Title: Protein content of human TREx-293 cells with conditional Ku70 knockout, kept on doxycycline for 4 days (1 to 260 of 5204)

Endogenous Ku70 (XRCC6) was knocked out by CRISPR/Cas9 in TREx-293 cells, a HEK293 derivative, which were kept alive by a Ku70-HA transgene whose expression depends on doxycycline. These cells were cultured with doxycycline for 4 days, so Ku70-HA was maintained. They serve as the growth-matched control for cells losing Ku70, a subunit of the Ku70/80 heterodimer that starts non-homologous end-joining DNA repair and also acts at telomeres.

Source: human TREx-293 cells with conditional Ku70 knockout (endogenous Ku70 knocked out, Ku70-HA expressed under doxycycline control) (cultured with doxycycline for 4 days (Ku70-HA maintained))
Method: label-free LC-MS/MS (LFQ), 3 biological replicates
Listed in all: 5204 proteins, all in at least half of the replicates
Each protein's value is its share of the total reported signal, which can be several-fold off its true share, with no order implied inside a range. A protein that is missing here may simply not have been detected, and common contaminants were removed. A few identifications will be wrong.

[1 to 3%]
ACTG1 (Actin, cytoplasmic 2) [P63261]; EEF1A1/EEF1A1P5 (Elongation factor 1-alpha 1) [P68104]; ENO1 (Alpha-enolase) [P06733]; GAPDH (Glyceraldehyde-3-phosphate dehydrogenase) [P04406]; H4C1 (Histone H4) [P62805]; HSP90AA1 (Heat shock protein HSP 90-alpha) [P07900]; HSPA1B/HSPA1A (Heat shock 70 kDa protein 1B) [P0DMV9]; HSPA8 (Heat shock cognate 71 kDa protein) [P11142]; TUBA1B/TUBA4A (Tubulin alpha-1B chain) [P68363].

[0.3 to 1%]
ACTN4 (Alpha-actinin-4) [O43707]; ALDOA (Fructose-bisphosphate aldolase A) [P04075]; ATP5F1B (ATP synthase F(1) complex subunit beta, mitochondrial) [P06576]; CCT2 (T-complex protein 1 subunit beta) [P78371]; CCT8 (T-complex protein 1 subunit theta) [P50990]; CKB (Creatine kinase B-type) [P12277]; CLTC (Clathrin heavy chain 1) [Q00610]; DHX9 (ATP-dependent RNA helicase A) [Q08211]; EEF2 (Elongation factor 2) [P13639]; EIF4A1 (Eukaryotic initiation factor 4A-I) [P60842]; FASN (Fatty acid synthase) [P49327]; FLNA (Filamin-A) [P21333]; GPI (Glucose-6-phosphate isomerase) [P06744]; H1-4 (Histone H1.4) [P10412]; H2AC20/H2AC18 (Histone H2A type 2-C) [Q16777].
H2BC21/H2BC3/H2BC17/… (Histone H2B type 2-E) [Q16778]; H3-3A (Histone H3.3) [P84243]; HNRNPA2B1 (Heterogeneous nuclear ribonucleoproteins A2/B1) [P22626]; HNRNPK (Heterogeneous nuclear ribonucleoprotein K) [P61978]; HNRNPU (Heterogeneous nuclear ribonucleoprotein U) [Q00839]; HSP90AB1 (Heat shock protein HSP 90-beta) [P08238]; HSP90B1 (Endoplasmin) [P14625]; HSPD1 (60 kDa heat shock protein, mitochondrial) [P10809]; LDHB (L-lactate dehydrogenase B chain) [P07195]; MYH9 (Myosin-9) [P35579]; NCL (Nucleolin) [P19338]; NME1 (Nucleoside diphosphate kinase A) [P15531]; NPM1 (Nucleophosmin) [P06748]; PARP1 (Poly [ADP-ribose] polymerase 1) [P09874]; PFN1 (Profilin-1) [P07737].
PGK1 (Phosphoglycerate kinase 1) [P00558]; PKM (Pyruvate kinase PKM) [P14618]; PPIA (Peptidyl-prolyl cis-trans isomerase A) [P62937]; PRDX1 (Peroxiredoxin-1) [Q06830]; PRKDC (DNA-dependent protein kinase catalytic subunit) [P78527]; RPS27A/UBB/UBC (Ubiquitin-ribosomal protein eS31 fusion protein) [P62979]; TPI1 (Triosephosphate isomerase) [P60174]; TUBB4B (Tubulin beta-4B chain) [P68371]; VIM (Vimentin) [P08670]; YWHAE (14-3-3 protein epsilon) [P62258].

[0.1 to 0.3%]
ACLY (ATP-citrate synthase) [P53396]; ACTC1/ACTA1 (Actin, alpha cardiac muscle 1) [P68032]; AHCY (Adenosylhomocysteinase) [P23526]; ANXA2/ANXA2P2 (Annexin A2) [P07355]; ATP1A1 (Sodium/potassium-transporting ATPase subunit alpha-1) [P05023]; ATP5F1A (ATP synthase F(1) complex subunit alpha, mitochondrial) [P25705]; CALR (Calreticulin) [P27797]; CAND1 (Cullin-associated NEDD8-dissociated protein 1) [Q86VP6]; CANX (Calnexin) [P27824]; CCT3 (T-complex protein 1 subunit gamma) [P49368]; CCT4 (T-complex protein 1 subunit delta) [P50991]; CCT5 (T-complex protein 1 subunit epsilon) [P48643]; CCT6A (T-complex protein 1 subunit zeta) [P40227]; CCT7 (T-complex protein 1 subunit eta) [Q99832]; CFL1 (Cofilin-1) [P23528]; CSE1L (Exportin-2) [P55060]; DARS1 (Aspartate--tRNA ligase, cytoplasmic) [P14868].
DDX17 (Probable ATP-dependent RNA helicase DDX17) [Q92841]; DDX21 (Nucleolar RNA helicase 2) [Q9NR30]; DDX39B (Spliceosome RNA helicase DDX39B) [Q13838]; DDX5 (Probable ATP-dependent RNA helicase DDX5) [P17844]; DDX54 (ATP-dependent RNA helicase DDX54) [Q8TDD1]; DSP (Desmoplakin) [P15924]; DYNC1H1 (Cytoplasmic dynein 1 heavy chain 1) [Q14204]; EEF1G (Elongation factor 1-gamma) [P26641]; EIF2S3/EIF2S3B (Eukaryotic translation initiation factor 2 subunit 3) [P41091]; EIF3A (Eukaryotic translation initiation factor 3 subunit A) [Q14152]; EIF4G1 (Eukaryotic translation initiation factor 4 gamma 1) [Q04637]; EIF5A/EIF5AL1 (Eukaryotic translation initiation factor 5A-1) [P63241]; EPRS1 (Bifunctional glutamate/proline--tRNA ligase) [P07814]; FKBP4 (Peptidyl-prolyl cis-trans isomerase FKBP4) [Q02790]; GART (Trifunctional purine biosynthetic protein adenosine-3) [P22102]; GCN1 (Stalled ribosome sensor GCN1) [Q92616]; GDI2 (Rab GDP dissociation inhibitor beta) [P50395].
GOT2 (Aspartate aminotransferase, mitochondrial) [P00505]; H2BC14/H2BC15/H2BC9/… (Histone H2B type 1-M) [Q99879]; HMGB1 (High mobility group protein B1) [P09429]; HNRNPA1/HNRNPA1L2 (Heterogeneous nuclear ribonucleoprotein A1) [P09651]; HNRNPC (Heterogeneous nuclear ribonucleoproteins C1/C2) [P07910]; HNRNPD (Heterogeneous nuclear ribonucleoprotein D0) [Q14103]; HNRNPH1 (Heterogeneous nuclear ribonucleoprotein H) [P31943]; HNRNPL (Heterogeneous nuclear ribonucleoprotein L) [P14866]; HNRNPM (Heterogeneous nuclear ribonucleoprotein M) [P52272]; HSPA4 (Heat shock 70 kDa protein 4) [P34932]; HSPA5 (Endoplasmic reticulum chaperone BiP) [P11021]; HSPA9 (Stress-70 protein, mitochondrial) [P38646]; HSPE1 (10 kDa heat shock protein, mitochondrial) [P61604]; ILF2 (Interleukin enhancer-binding factor 2) [Q12905]; ILF3 (Interleukin enhancer-binding factor 3) [Q12906]; IPO5 (Importin-5) [O00410]; IQGAP1 (Ras GTPase-activating-like protein IQGAP1) [P46940].
KHSRP (Far upstream element-binding protein 2) [Q92945]; KPNA2 (Importin subunit alpha-1) [P52292]; KPNB1 (Importin subunit beta-1) [Q14974]; LDHA (L-lactate dehydrogenase A chain) [P00338]; LRPPRC (Leucine-rich PPR motif-containing protein, mitochondrial) [P42704]; MATR3 (Matrin-3) [P43243]; MDH2 (Malate dehydrogenase, mitochondrial) [P40926]; MED11 (Mediator of RNA polymerase II transcription subunit 11) [Q9P086]; MTHFD1 (C-1-tetrahydrofolate synthase, cytoplasmic) [P11586]; MYH10 (Myosin-10) [P35580]; NAP1L1 (Nucleosome assembly protein 1-like 1) [P55209]; NONO (Non-POU domain-containing octamer-binding protein) [Q15233]; OAT (Ornithine aminotransferase, mitochondrial) [P04181]; P4HB (Protein disulfide-isomerase) [P07237]; PA2G4 (Proliferation-associated protein 2G4) [Q9UQ80]; PABPC1 (Polyadenylate-binding protein 1) [P11940]; PAICS (Bifunctional phosphoribosylaminoimidazole carboxylase/phosphoribosylaminoimidazole succinocarboxamide synthetase) [P22234].
PCBP2 (Poly(rC)-binding protein 2) [Q15366]; PCNA (Proliferating cell nuclear antigen) [P12004]; PDIA3 (Protein disulfide-isomerase A3) [P30101]; PEBP1 (Phosphatidylethanolamine-binding protein 1) [P30086]; PGAM1 (Phosphoglycerate mutase 1) [P18669]; PHB1 (Prohibitin 1) [P35232]; PHB2 (Prohibitin-2) [Q99623]; PLS3 (Plastin-3) [P13797]; PPA1 (Inorganic pyrophosphatase) [Q15181]; PPIB (Peptidyl-prolyl cis-trans isomerase B) [P23284]; PPP2R1A (Serine/threonine-protein phosphatase 2A 65 kDa regulatory subunit A alpha isoform) [P30153]; PRDX3 (Thioredoxin-dependent peroxide reductase, mitochondrial) [P30048]; PRDX6 (Peroxiredoxin-6) [P30041]; PRPF8 (Pre-mRNA-processing-splicing factor 8) [Q6P2Q9]; PTBP1 (Polypyrimidine tract-binding protein 1) [P26599]; RACK1 (Small ribosomal subunit protein RACK1) [P63244]; RAN (GTP-binding nuclear protein Ran) [P62826].
RBBP7 (Histone-binding protein RBBP7) [Q16576]; RPL10A (Large ribosomal subunit protein uL1) [P62906]; RPL12 (Large ribosomal subunit protein uL11) [P30050]; RPL13 (Large ribosomal subunit protein eL13) [P26373]; RPL18 (Large ribosomal subunit protein eL18) [Q07020]; RPL21 (Large ribosomal subunit protein eL21) [P46778]; RPL23A (Large ribosomal subunit protein uL23) [P62750]; RPL27 (Large ribosomal subunit protein eL27) [P61353]; RPL27A (Large ribosomal subunit protein uL15) [P46776]; RPL3 (Large ribosomal subunit protein uL3) [P39023]; RPL4 (Large ribosomal subunit protein uL4) [P36578]; RPL5 (Large ribosomal subunit protein uL18) [P46777]; RPL6 (Large ribosomal subunit protein eL6) [Q02878]; RPL7 (Large ribosomal subunit protein uL30) [P18124]; RPL7A (Large ribosomal subunit protein eL8) [P62424]; RPLP0/RPLP0P6 (Large ribosomal subunit protein uL10) [P05388]; RPLP2 (Large ribosomal subunit protein P2) [P05387].
RPS13 (Small ribosomal subunit protein uS15) [P62277]; RPS14 (Small ribosomal subunit protein uS11) [P62263]; RPS16 (Small ribosomal subunit protein uS9) [P62249]; RPS18 (Small ribosomal subunit protein uS13) [P62269]; RPS2 (Small ribosomal subunit protein uS5) [P15880]; RPS3 (Small ribosomal subunit protein uS3) [P23396]; RPS3A (Small ribosomal subunit protein eS1) [P61247]; RPS4X/RPS4Y2 (Small ribosomal subunit protein eS4, X isoform) [P62701]; RPS8 (Small ribosomal subunit protein eS8) [P62241]; RPS9 (Small ribosomal subunit protein uS4) [P46781]; RPSA (Small ribosomal subunit protein uS2) [P08865]; SERBP1 (SERPINE1 mRNA-binding protein 1) [Q8NC51]; SF3B3 (Splicing factor 3B subunit 3) [Q15393]; SFPQ (Splicing factor, proline- and glutamine-rich) [P23246]; SHMT2 (Serine hydroxymethyltransferase, mitochondrial) [P34897]; SLC25A6 (ADP/ATP translocase 3) [P12236]; SND1 (Staphylococcal nuclease domain-containing protein 1) [Q7KZF4].
SNRNP200 (U5 small nuclear ribonucleoprotein 200 kDa helicase) [O75643]; SOD1 (Superoxide dismutase [Cu-Zn]) [P00441]; SPTAN1 (Spectrin alpha chain, non-erythrocytic 1) [Q13813]; SPTBN1 (Spectrin beta chain, non-erythrocytic 1) [Q01082]; STIP1 (Stress-induced-phosphoprotein 1) [P31948]; SYNCRIP (Heterogeneous nuclear ribonucleoprotein Q) [O60506]; TAGLN2 (Transgelin-2) [P37802]; TARS1 (Threonine--tRNA ligase 1, cytoplasmic) [P26639]; TCP1 (T-complex protein 1 subunit alpha) [P17987]; TKT (Transketolase) [P29401]; TMPO (Lamina-associated polypeptide 2, isoform alpha) [P42166]; TOP2A (DNA topoisomerase 2-alpha) [P11388]; TRAP1 (Heat shock protein 75 kDa, mitochondrial) [Q12931]; TRIM28 (Transcription intermediary factor 1-beta) [Q13263]; TUBB (Tubulin beta chain) [P07437]; TUBB2B (Tubulin beta-2B chain) [Q9BVA1]; TUFM (Elongation factor Tu, mitochondrial) [P49411].
UBA1 (Ubiquitin-like modifier-activating enzyme 1) [P22314]; UCHL1 (Ubiquitin carboxyl-terminal hydrolase isozyme L1) [P09936]; VCL (Vinculin) [P18206]; VCP (Transitional endoplasmic reticulum ATPase) [P55072]; VDAC2 (Non-selective voltage-gated ion channel VDAC2) [P45880]; XRCC5 (X-ray repair cross-complementing protein 5) [P13010]; XRCC6 (X-ray repair cross-complementing protein 6) [P12956]; YBX1 (Y-box-binding protein 1) [P67809]; YWHAZ (14-3-3 protein zeta/delta) [P63104].

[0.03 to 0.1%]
ARF1/ARF3 (ADP-ribosylation factor 1) [P84077]; ATIC (Bifunctional purine biosynthesis protein ATIC) [P31939]; ATP2A2 (Sarcoplasmic/endoplasmic reticulum calcium ATPase 2) [P16615]; C1QBP (Complement component 1 Q subcomponent-binding protein, mitochondrial) [Q07021]; CACYBP (Calcyclin-binding protein) [Q9HB71]; CDK1 (Cyclin-dependent kinase 1) [P06493]; CSTB (Cystatin-B) [P04080]; DDX3X (ATP-dependent RNA helicase DDX3X) [O00571]; EEF1D (Elongation factor 1-delta) [P29692]; EFTUD2 (116 kDa U5 small nuclear ribonucleoprotein component) [Q15029]; EIF3B (Eukaryotic translation initiation factor 3 subunit B) [P55884]; EIF4A3 (Eukaryotic initiation factor 4A-III) [P38919]; EZR (Ezrin) [P15311]; FBL (rRNA 2'-O-methyltransferase fibrillarin) [P22087]; FUS (RNA-binding protein FUS) [P35637]; G3BP1 (Ras GTPase-activating protein-binding protein 1) [Q13283]; GANAB (Neutral alpha-glucosidase AB) [Q14697]; HNRNPA3 (Heterogeneous nuclear ribonucleoprotein A3) [P51991]; HNRNPR (Heterogeneous nuclear ribonucleoprotein R) [O43390].
IGF2BP1 (Insulin-like growth factor 2 mRNA-binding protein 1) [Q9NZI8]; LMNB1 (Lamin-B1) [P20700]; MCM7 (DNA replication licensing factor MCM7) [P33993]; MKI67 (Proliferation marker protein Ki-67) [P46013]; NACA (Nascent polypeptide-associated complex subunit alpha) [Q13765]; NPEPPS (Puromycin-sensitive aminopeptidase) [P55786]; NSUN2 (RNA cytosine C(5)-methyltransferase NSUN2) [Q08J23]; PARK7 (Parkinson disease protein 7) [Q99497]; PDCD5 (Programmed cell death protein 5) [O14737]; PDIA4 (Protein disulfide-isomerase A4) [P13667]; PFKP (ATP-dependent 6-phosphofructokinase, platelet type) [Q01813]; PGD (6-phosphogluconate dehydrogenase, decarboxylating) [P52209]; PHGDH (D-3-phosphoglycerate dehydrogenase) [O43175]; PLEC (Plectin) [Q15149]; PRDX2 (Peroxiredoxin-2) [P32119]; PRKCSH (Glucosidase 2 subunit beta) [P14314]; PRMT1 (Protein arginine N-methyltransferase 1) [Q99873]; RANGAP1 (Ran GTPase-activating protein 1) [P46060]; RBMX (RNA-binding motif protein, X chromosome) [P38159].
RPL10 (Large ribosomal subunit protein uL16) [P27635]; RPL11 (Large ribosomal subunit protein uL5) [P62913]; RPL23 (Large ribosomal subunit protein uL14) [P62829]; RPL31 (Large ribosomal subunit protein eL31) [P62899]; RPL9 (Large ribosomal subunit protein uL6) [P32969]; RPN1 (Dolichyl-diphosphooligosaccharide--protein glycosyltransferase subunit 1) [P04843]; RPS11 (Small ribosomal subunit protein uS17) [P62280]; RPS15A (Small ribosomal subunit protein uS8) [P62244]; RPS17 (Small ribosomal subunit protein eS17) [P08708]; RPS19 (Small ribosomal subunit protein eS19) [P39019]; RPS20 (Small ribosomal subunit protein uS10) [P60866]; RPS25 (Small ribosomal subunit protein eS25) [P62851]; RPS6 (Small ribosomal subunit protein eS6) [P62753]; RPS7 (Small ribosomal subunit protein eS7) [P62081]; RUVBL1 (RuvB-like 1) [Q9Y265]; RUVBL2 (RuvB-like 2) [Q9Y230]; SET (Protein SET) [Q01105]; SF3B1 (Splicing factor 3B subunit 1) [O75533]; SF3B2 (Splicing factor 3B subunit 2) [Q13435].
SLC25A3 (Solute carrier family 25 member 3) [Q00325]; SNRPD3 (Small nuclear ribonucleoprotein Sm D3) [P62318]; SSRP1 (FACT complex subunit SSRP1) [Q08945]; SUB1 (Activated RNA polymerase II transcriptional coactivator p15) [P53999]; SUPT16H (FACT complex subunit SPT16) [Q9Y5B9]; TLN1 (Talin-1) [Q9Y490]; VARS1 (Valine--tRNA ligase) [P26640]; VDAC1 (Non-selective voltage-gated ion channel VDAC1) [P21796]; XPO1 (Exportin-1) [O14980].

The most abundant proteins are cytoskeletal actin and tubulin, histones, chaperones such as HSP90 and HSC70, translation elongation factors and glycolytic enzymes, as expected for a whole-cell extract of a proliferating line. The DNA-PK catalytic subunit PRKDC, the kinase recruited by Ku to DNA breaks, is among the more abundant proteins.